PI 19:0_20:5

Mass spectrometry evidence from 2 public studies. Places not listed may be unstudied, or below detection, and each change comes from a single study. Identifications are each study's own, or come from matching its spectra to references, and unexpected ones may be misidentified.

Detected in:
skeletal muscle (Danio rerio); 1 study
brown adipose tissue (Mus musculus); 1 study

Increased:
brown adipose tissue of 8-10 week old male C57BL/6J mice | Fads2 knockout vs wild type | 4.3× (n=3)